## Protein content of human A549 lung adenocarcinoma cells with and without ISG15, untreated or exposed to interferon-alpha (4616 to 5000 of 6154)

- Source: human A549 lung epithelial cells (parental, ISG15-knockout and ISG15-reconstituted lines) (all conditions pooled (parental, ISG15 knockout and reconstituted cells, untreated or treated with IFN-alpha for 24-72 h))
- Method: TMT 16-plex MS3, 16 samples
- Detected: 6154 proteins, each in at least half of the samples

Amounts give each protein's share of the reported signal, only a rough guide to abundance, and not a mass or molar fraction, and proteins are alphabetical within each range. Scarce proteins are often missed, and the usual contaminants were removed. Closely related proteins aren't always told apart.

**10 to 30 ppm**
- AAAS Aladin
- ABHD13 Protein ABHD13
- ACTR6 Actin-related protein 6
- ACY1 Aminoacylase-1
- ACYP2 Acylphosphatase-2
- ADD3 Gamma-adducin
- ADGRL2 Adhesion G protein-coupled receptor L2
- AFAP1L2 Actin filament-associated protein 1-like 2
- AFG1L AFG1-like ATPase
- AGMAT Guanidino acid hydrolase, mitochondrial
- AGPAT3 1-acyl-sn-glycerol-3-phosphate acyltransferase gamma
- AK4 Adenylate kinase 4, mitochondrial
- AKT1 RAC-alpha serine/threonine-protein kinase
- ALG9 Alpha-1,2-mannosyltransferase ALG9
- ANKRD27 Ankyrin repeat domain-containing protein 27
- AP4E1 AP-4 complex subunit epsilon-1
- APPL2 DCC-interacting protein 13-beta
- ARFGEF3 Brefeldin A-inhibited guanine nucleotide-exchange protein 3
- ARHGEF18 Rho guanine nucleotide exchange factor 18
- ARHGEF40 Rho guanine nucleotide exchange factor 40
- ARL15 ADP-ribosylation factor-like protein 15
- ARMC6 Armadillo repeat-containing protein 6
- ASAP2 Arf-GAP with SH3 domain, ANK repeat and PH domain-containing protein 2
- ASCC2 Activating signal cointegrator 1 complex subunit 2
- ASMTL Probable bifunctional dTTP/UTP pyrophosphatase/methyltransferase protein
- ATG3 Ubiquitin-like-conjugating enzyme ATG3
- ATN1 Atrophin-1
- ATR Serine/threonine-protein kinase ATR
- AURKB Aurora kinase B
- AVL9 Late secretory pathway protein AVL9 homolog
- BABAM2 BRISC and BRCA1-A complex member 2
- BCL10 B-cell lymphoma/leukemia 10
- BCL7B B-cell CLL/lymphoma 7 protein family member B
- BLTP3A Bridge-like lipid transfer protein family member 3A
- BORCS5 BLOC-1-related complex subunit 5
- BORCS8 BLOC-1-related complex subunit 8
- BRD1 Bromodomain-containing protein 1
- C15orf40 UPF0235 protein C15orf40
- C1GALT1 Glycoprotein-N-acetylgalactosamine 3-beta-galactosyltransferase 1
- C1GALT1C1 C1GALT1-specific chaperone 1
- C2orf49 Ashwin
- CARNMT1 Carnosine N-methyltransferase
- CASP3 Caspase-3
- CCNA2 Cyclin-A2
- CD99L2 CD99 antigen-like protein 2
- CDC123 Translation initiation factor eIF2 assembly protein
- CDCA3 Cell division cycle-associated protein 3
- CDCA5 Sororin
- CDH4 Cadherin-4
- CDK11A Cyclin-dependent kinase 11A
- CDK4 Cyclin-dependent kinase 4
- CDK7 Cyclin-dependent kinase 7
- CDR2L Cerebellar degeneration-related protein 2-like
- CEP55 Centrosomal protein of 55 kDa
- CEP78 Centrosomal protein of 78 kDa
- CERS6 Ceramide synthase 6
- CHD6 Chromodomain-helicase-DNA-binding protein 6
- CLASRP CLK4-associating serine/arginine rich protein
- CLSTN1 Calsyntenin-1
- CNNM3 Metal transporter CNNM3
- CNST Consortin
- COA4 Cytochrome c oxidase assembly factor 4 homolog, mitochondrial
- COL18A1 Collagen alpha-1(XVIII) chain
- COMMD3 COMM domain-containing protein 3
- COPRS Coordinator of PRMT5 and differentiation stimulator
- CPEB4 Cytoplasmic polyadenylation element-binding protein 4
- CRYZL1 Quinone oxidoreductase-like protein 1
- CSNK1D Casein kinase I isoform delta
- CST3 Cystatin-C
- CUSTOS Protein CUSTOS
- CXCL5 C-X-C motif chemokine 5
- CXCL6 C-X-C motif chemokine 6
- CYHR1 Cysteine and histidine-rich protein 1
- CYP2S1 Cytochrome P450 2S1
- DAB2IP Disabled homolog 2-interacting protein
- DAGLB Diacylglycerol lipase-beta
- DENND5A DENN domain-containing protein 5A
- DHX32 Putative pre-mRNA-splicing factor ATP-dependent RNA helicase DHX32
- DMXL1 DmX-like protein 1
- DPY30 Protein dpy-30 homolog
- DUSP12 Dual specificity protein phosphatase 12
- ECSIT Evolutionarily conserved signaling intermediate in Toll pathway, mitochondrial
- EIF1AD Probable RNA-binding protein EIF1AD
- EIF2AK4 eIF-2-alpha kinase GCN2
- ELOVL5 Very long chain fatty acid elongase 5
- ELP4 Elongator complex protein 4
- EME1 Structure-specific endonuclease subunit EME1
- EPB41L5 Band 4.1-like protein 5
- ERCC1 DNA excision repair protein ERCC-1
- ERF ETS domain-containing transcription factor ERF
- ERI3 ERI1 exoribonuclease 3
- EXOG Nuclease EXOG, mitochondrial
- EZH2 Histone-lysine N-methyltransferase EZH2
- FAM210A Protein FAM210A
- FBXO28 F-box only protein 28
- FBXO6 F-box only protein 6
- FDX1 Adrenodoxin, mitochondrial
- FEM1B Protein fem-1 homolog B
- FIGNL1 Fidgetin-like protein 1
- FITM2 Acyl-coenzyme A diphosphatase FITM2
- FLRT3 Leucine-rich repeat transmembrane protein FLRT3
- FNTB Protein farnesyltransferase subunit beta
- FRYL Protein furry homolog-like
- GGPS1 Geranylgeranyl pyrophosphate synthase
- GINS2 DNA replication complex GINS protein PSF2
- GLMN Glomulin
- GLT8D1 Glycosyltransferase 8 domain-containing protein 1
- GNB4 Guanine nucleotide-binding protein subunit beta-4
- GOLT1B Vesicle transport protein GOT1B
- GON7 EKC/KEOPS complex subunit GON7
- GSK3B Glycogen synthase kinase-3 beta
- GTF2H2C General transcription factor IIH subunit 2-like protein
- GTPBP1 GTP-binding protein 1
- GUK1 Guanylate kinase
- GXYLT1 Glucoside xylosyltransferase 1
- HAUS5 HAUS augmin-like complex subunit 5
- HDAC7 Histone deacetylase 7
- HDHD3 Haloacid dehalogenase-like hydrolase domain-containing protein 3
- HEATR6 HEAT repeat-containing protein 6
- HEG1 Protein HEG homolog 1
- HERC1 Probable E3 ubiquitin-protein ligase HERC1
- HLA-E HLA class I histocompatibility antigen, alpha chain E
- HOMER3 Homer protein homolog 3
- HSD17B7 3-keto-steroid reductase/17-beta-hydroxysteroid dehydrogenase 7
- IFRD2 Interferon-related developmental regulator 2
- ING5 Inhibitor of growth protein 5
- INO80 Chromatin-remodeling ATPase INO80
- INPP4B Inositol polyphosphate 4-phosphatase type II
- IRF2 Interferon regulatory factor 2
- IRF7 Interferon regulatory factor 7
- ISCA2 Iron-sulfur cluster assembly 2 homolog, mitochondrial
- ISOC2 Isochorismatase domain-containing protein 2
- KANK1 KN motif and ankyrin repeat domain-containing protein 1
- KANSL2 KAT8 regulatory NSL complex subunit 2
- KAT2A Histone acetyltransferase KAT2A
- KATNA1 Katanin p60 ATPase-containing subunit A1
- KCNAB2 Voltage-gated potassium channel subunit beta-2
- KCTD15 BTB/POZ domain-containing protein KCTD15
- KIF18B Kinesin-like protein KIF18B
- KIF20A Kinesin-like protein KIF20A
- KXD1 KxDL motif-containing protein 1
- LAMB2 Laminin subunit beta-2
- LCOR Ligand-dependent corepressor
- LDLRAP1 Low density lipoprotein receptor adapter protein 1
- LMTK2 Serine/threonine-protein kinase LMTK2
- LPAR1 Lysophosphatidic acid receptor 1
- LRP8 Low-density lipoprotein receptor-related protein 8
- LSM3 U6 snRNA-associated Sm-like protein LSm3
- LSR Lipolysis-stimulated lipoprotein receptor
- MAGI3 Membrane-associated guanylate kinase, WW and PDZ domain-containing protein 3
- MANBAL Protein MANBAL
- MAP1A Microtubule-associated protein 1A
- MAP6 Microtubule-associated protein 6
- MAPK14 Mitogen-activated protein kinase 14
- MARCHF10 Probable E3 ubiquitin-protein ligase MARCHF10
- MARF1 Meiosis regulator and mRNA stability factor 1
- MARS2 Methionine--tRNA ligase, mitochondrial
- MAX Protein max
- MBD1 Methyl-CpG-binding domain protein 1
- MBD3 Methyl-CpG-binding domain protein 3
- MCAM Cell surface glycoprotein MUC18
- MED18 Mediator of RNA polymerase II transcription subunit 18
- MED20 Mediator of RNA polymerase II transcription subunit 20
- MED22 Mediator of RNA polymerase II transcription subunit 22
- MEGF9 Multiple epidermal growth factor-like domains protein 9
- MEMO1 Protein MEMO1
- METTL16 RNA N(6)-adenosine-methyltransferase METTL16
- MGAT1 Alpha-1,3-mannosyl-glycoprotein 2-beta-N-acetylglucosaminyltransferase
- MICA MHC class I polypeptide-related sequence A
- MICALL2 MICAL-like protein 2
- MID1IP1 Mid1-interacting protein 1
- MKRN1 E3 ubiquitin-protein ligase makorin-1
- MKRN2 E3 ubiquitin-protein ligase makorin-2
- MLLT11 Protein AF1q
- MLST8 Target of rapamycin complex subunit LST8
- MNAT1 CDK-activating kinase assembly factor MAT1
- MRPL32 Large ribosomal subunit protein bL32m
- MRPL54 Large ribosomal subunit protein mL54
- MRPS14 Small ribosomal subunit protein uS14m
- MRPS33 Small ribosomal subunit protein mS33
- MTF2 Metal-response element-binding transcription factor 2
- MTFP1 Mitochondrial fission process protein 1
- MTIF3 Translation initiation factor IF-3, mitochondrial
- MTSS2 Protein MTSS 2
- MYO5C Unconventional myosin-Vc
- NAA16 N-alpha-acetyltransferase 16, NatA auxiliary subunit
- NADSYN1 Glutamine-dependent NAD(+) synthetase
- NAGA Alpha-N-acetylgalactosaminidase
- NARS2 Asparaginyl-tRNA synthetase
- NECAP1 Adaptin ear-binding coat-associated protein 1
- NECAP2 Adaptin ear-binding coat-associated protein 2
- NGRN Neugrin
- NHSL3 NHS-like protein 3
- NKIRAS2 NF-kappa-B inhibitor-interacting Ras-like protein 2
- NLRX1 NLR family member X1
- NME3 Nucleoside diphosphate kinase 3
- NMNAT1 Nicotinamide/nicotinic acid mononucleotide adenylyltransferase 1
- NOTCH1 Neurogenic locus notch homolog protein 1
- NR2C2 Nuclear receptor subfamily 2 group C member 2
- NR2F2 COUP transcription factor 2
- NRBF2 Nuclear receptor-binding factor 2
- NSUN4 5-cytosine rRNA methyltransferase NSUN4
- NTHL1 Endonuclease III-like protein 1
- NUF2 Kinetochore protein Nuf2
- NUFIP1 FMR1-interacting protein NUFIP1
- OSBPL11 Oxysterol-binding protein-related protein 11
- OSBPL3 Oxysterol-binding protein-related protein 3
- PARD6B Partitioning defective 6 homolog beta
- PARS2 Probable proline--tRNA ligase, mitochondrial
- PAXX Protein PAXX
- PBX3 Pre-B-cell leukemia transcription factor 3
- PDCD4 Programmed cell death protein 4
- PDE8A High affinity cAMP-specific and IBMX-insensitive 3',5'-cyclic phosphodiesterase 8A
- PDRG1 p53 and DNA damage-regulated protein 1
- PEG10 Retrotransposon-derived protein PEG10
- PEX13 Peroxisomal membrane protein PEX13
- PEX3 Peroxisomal biogenesis factor 3
- PGM2L1 Glucose 1,6-bisphosphate synthase
- PHACTR2 Phosphatase and actin regulator 2
- PHC2 Polyhomeotic-like protein 2
- PHF8 Histone lysine demethylase PHF8
- PHLDA3 Pleckstrin homology-like domain family A member 3
- PHLDB1 Pleckstrin homology-like domain family B member 1
- PIGG GPI ethanolamine phosphate transferase 2, catalytic subunit
- PIGO GPI ethanolamine phosphate transferase 3, catalytic subunit
- PKD2 Polycystin-2
- PLBD2 Putative phospholipase B-like 2
- PLPP1 Phospholipid phosphatase 1
- PLPP3 Phospholipid phosphatase 3
- PMS1 PMS1 protein homolog 1
- PMVK Phosphomevalonate kinase
- POLD4 DNA polymerase delta subunit 4
- POLR2H DNA-directed RNA polymerases I, II, and III subunit RPABC3
- POLR2I DNA-directed RNA polymerase II subunit RPB9
- POMGNT1 Protein O-linked-mannose beta-1,2-N-acetylglucosaminyltransferase 1
- POP4 Ribonuclease P protein subunit p29
- PPAT Amidophosphoribosyltransferase
- PPIC Peptidyl-prolyl cis-trans isomerase C
- PPM1F Protein phosphatase 1F
- PPP2CA Serine/threonine-protein phosphatase 2A catalytic subunit alpha isoform
- PPP2R5A Serine/threonine-protein phosphatase 2A 56 kDa regulatory subunit alpha isoform
- PPP4C Serine/threonine-protein phosphatase 4 catalytic subunit
- PPT1 Palmitoyl-protein thioesterase 1
- PRKAA2 5'-AMP-activated protein kinase catalytic subunit alpha-2
- PRKAG2 5'-AMP-activated protein kinase subunit gamma-2
- PSMG2 Proteasome assembly chaperone 2
- PTPN2 Tyrosine-protein phosphatase non-receptor type 2
- PTPN3 Tyrosine-protein phosphatase non-receptor type 3
- PTRHD1 Putative peptidyl-tRNA hydrolase PTRHD1
- PURB Transcriptional regulator protein Pur-beta
- QNG1 Queuosine 5'-phosphate N-glycosylase/hydrolase
- QTRT2 Queuine tRNA-ribosyltransferase accessory subunit 2
- RAB29 Ras-related protein Rab-7L1
- RAB33B Ras-related protein Rab-33B
- RAB4A Ras-related protein Rab-4A
- RAB5IF GEL complex subunit OPTI
- RABGAP1L Rab GTPase-activating protein 1-like
- RABGGTA Geranylgeranyl transferase type-2 subunit alpha
- RAD17 Cell cycle checkpoint protein RAD17
- RANBP6 Ran-binding protein 6
- RBBP9 Serine hydrolase RBBP9
- RBFA Putative ribosome-binding factor A, mitochondrial
- RBL1 Retinoblastoma-like protein 1
- RBMXL1 RNA binding motif protein, X-linked-like-1
- RCOR1 REST corepressor 1
- RDH10 Retinol dehydrogenase 10
- RFX5 DNA-binding protein RFX5
- RGS19 Regulator of G-protein signaling 19
- RINT1 RAD50-interacting protein 1
- RMND1 Required for meiotic nuclear division protein 1 homolog
- RNF175 RING finger protein 175
- RNF31 E3 ubiquitin-protein ligase RNF31
- RPL39 Large ribosomal subunit protein eL39
- RPP25L Ribonuclease P protein subunit p25-like protein
- RPRD1A Regulation of nuclear pre-mRNA domain-containing protein 1A
- RPS6KA4 Ribosomal protein S6 kinase alpha-4
- RPS6KB1 Ribosomal protein S6 kinase beta-1
- RPS6KC1 Ribosomal protein S6 kinase delta-1
- RREB1 Ras-responsive element-binding protein 1
- RUFY2 RUN and FYVE domain-containing protein 2
- SACS Sacsin
- SAMD9L Sterile alpha motif domain-containing protein 9-like
- SCFD2 Sec1 family domain-containing protein 2
- SCRN2 Secernin-2
- SEC24B Protein transport protein Sec24B
- SEC61G Protein transport protein Sec61 subunit gamma
- SECISBP2L Selenocysteine insertion sequence-binding protein 2-like
- SEMA3C Semaphorin-3C
- SERPINB8 Serpin B8
- SEZ6L2 Seizure 6-like protein 2
- SF3B4 Splicing factor 3B subunit 4
- SGF29 SAGA-associated factor 29
- SHFL Shiftless antiviral inhibitor of ribosomal frameshifting protein
- SHPK Sedoheptulokinase
- SIRT3 NAD-dependent protein deacetylase sirtuin-3, mitochondrial
- SIRT6 NAD-dependent protein deacylase sirtuin-6
- SKIC2 Superkiller complex protein 2
- SLC12A4 Solute carrier family 12 member 4
- SLC16A3 Monocarboxylate transporter 4
- SLC17A5 Sialin
- SLC23A2 Solute carrier family 23 member 2
- SLC2A3 Solute carrier family 2, facilitated glucose transporter member 3
- SLC30A5 Proton-coupled zinc antiporter SLC30A5
- SLC35F6 Solute carrier family 35 member F6
- SLC44A1 Choline transporter-like protein 1
- SLC9A1 Sodium/hydrogen exchanger 1
- SLC9A7 Sodium/hydrogen exchanger 7
- SMAD5 Mothers against decapentaplegic homolog 5
- SMARCD3 SWI/SNF-related matrix-associated actin-dependent regulator of chromatin subfamily D member 3
- SMN1 Survival motor neuron protein
- SMYD4 Protein-lysine N-methyltransferase SMYD4
- SMYD5 Protein-lysine N-trimethyltransferase SMYD5
- SNRPD1 Small nuclear ribonucleoprotein Sm D1
- SNX11 Sorting nexin-11
- SNX17 Sorting nexin-17
- SOHLH2 Spermatogenesis- and oogenesis-specific basic helix-loop-helix-containing protein 2
- SP140L Nuclear body protein SP140-like protein
- SPDL1 Protein Spindly
- SPRYD4 SPRY domain-containing protein 4
- SRCAP Helicase SRCAP
- SRGAP2 SLIT-ROBO Rho GTPase-activating protein 2
- STX8 Syntaxin-8
- TANGO6 Transport and Golgi organization protein 6 homolog
- TANK TRAF family member-associated NF-kappa-B activator
- TAPT1 Transmembrane anterior posterior transformation protein 1 homolog
- TARBP2 RISC-loading complex subunit TARBP2
- TBC1D20 TBC1 domain family member 20
- TCEAL1 Transcription elongation factor A protein-like 1
- TCP11L1 T-complex protein 11-like protein 1
- TEFM Transcription elongation factor, mitochondrial
- TESC Calcineurin B homologous protein 3
- THEM4 Acyl-coenzyme A thioesterase THEM4
- THSD1 Thrombospondin type-1 domain-containing protein 1
- THSD4 Thrombospondin type-1 domain-containing protein 4
- TIMP2 Metalloproteinase inhibitor 2
- TM9SF1 Transmembrane 9 superfamily member 1
- TMED1 Transmembrane emp24 domain-containing protein 1
- TMEM126A Transmembrane protein 126A
- TMEM230 Transmembrane protein 230
- TMEM245 Transmembrane protein 245
- TMEM70 Transmembrane protein 70, mitochondrial
- TNKS Poly [ADP-ribose] polymerase tankyrase-1
- TOE1 Target of EGR1 protein 1
- TOPBP1 DNA topoisomerase 2-binding protein 1
- TRAPPC5 Trafficking protein particle complex subunit 5
- TRIM3 Tripartite motif-containing protein 3
- TRIM32 E3 ubiquitin-protein ligase TRIM32
- TRMT1 tRNA (guanine(26)-N(2))-dimethyltransferase
- TRMT2A tRNA (uracil-5-)-methyltransferase homolog A
- TSC22D1 TSC22 domain family protein 1
- TSEN54 tRNA-splicing endonuclease subunit Sen54
- TTC17 Tetratricopeptide repeat protein 17
- TTC27 Tetratricopeptide repeat protein 27
- TTC28 Tetratricopeptide repeat protein 28
- TUSC3 Dolichyl-diphosphooligosaccharide--protein glycosyltransferase subunit TUSC3
- TYW1 S-adenosyl-L-methionine-dependent tRNA 4-demethylwyosine synthase TYW1
- UBE2A Ubiquitin-conjugating enzyme E2 A
- UBE2H Ubiquitin-conjugating enzyme E2 H
- UBE2R2 Ubiquitin-conjugating enzyme E2 R2
- UBL7 Ubiquitin-like protein 7
- UBXN7 UBX domain-containing protein 7
- UGGT2 UDP-glucose:glycoprotein glucosyltransferase 2
- UROD Uroporphyrinogen decarboxylase
- USP25 Ubiquitin carboxyl-terminal hydrolase 25
- USP4 Ubiquitin carboxyl-terminal hydrolase 4
- UTY Histone demethylase UTY
- VAMP3 Vesicle-associated membrane protein 3
- VARS2 Valine--tRNA ligase, mitochondrial
- VCAN Versican core protein
- VIPAS39 Spermatogenesis-defective protein 39 homolog
- VLDLR Very low-density lipoprotein receptor
- VPS26C Vacuolar protein sorting-associated protein 26C
- VPS54 Vacuolar protein sorting-associated protein 54
- WDR83 WD repeat domain-containing protein 83
- WIPF2 WAS/WASL-interacting protein family member 2
- WWTR1 WW domain-containing transcription regulator protein 1
- XPO4 Exportin-4
- YIPF4 Protein YIPF4
- ZBTB7B Zinc finger and BTB domain-containing protein 7B
- ZC2HC1A Zinc finger C2HC domain-containing protein 1A
- ZFP36L1 mRNA decay activator protein ZFP36L1
- ZFYVE1 Zinc finger FYVE domain-containing protein 1
- ZHX1 Zinc fingers and homeoboxes protein 1
- ZNF574 Zinc finger protein 574
- ZNF593 Zinc finger protein 593